SAUSA300_0067 – Universal stress protein family, Staphylococcus aureus

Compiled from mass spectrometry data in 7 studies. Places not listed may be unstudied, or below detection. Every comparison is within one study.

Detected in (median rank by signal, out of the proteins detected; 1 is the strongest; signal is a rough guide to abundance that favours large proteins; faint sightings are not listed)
* cultured cells	rank 230 of 1400 (7 studies, 180 to 430)

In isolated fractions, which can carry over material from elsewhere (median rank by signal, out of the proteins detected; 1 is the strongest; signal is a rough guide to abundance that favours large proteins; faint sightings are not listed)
* cultured cells, culture medium	rank 370 of 1400 (1 study)

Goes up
* 500 µM 2,2-dipyridyl (6 h) vs untreated [Staphylococcus aureus USA300 LAC wild-type cells grown in TSB]: 1.7x (n=3)
* 6 h vs 3 h of growth [cells of Staphylococcus aureus USA300 LAC grown in TSB]: 2.2x (n=4)
* 16 h vs 3 h of growth [cells of Staphylococcus aureus USA300 LAC grown in TSB]: 5.6x (n=4)
* growth on bovine serum vs growth on BHI [Staphylococcus aureus JE2 (MRSA) cultures grown on agar]: 1.5x (n=5)
* growth in milk vs growth on BHI [Staphylococcus aureus JE2 (MRSA) cultures grown on agar]: 3.5x (n=5)
* growth in milk vs growth on bovine serum [Staphylococcus aureus JE2 (MRSA) cultures grown on agar]: 2.4x (n=5)

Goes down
* 6 µM L15 (5 h) vs DMSO [Staphylococcus aureus USA300 Lac (JE2) cells]: 2x (n=4)
* cefazolin (16 µg/mL) vs untreated [Staphylococcus aureus USA300 JE2 cultures in BHI broth]: 2.6x (n=3)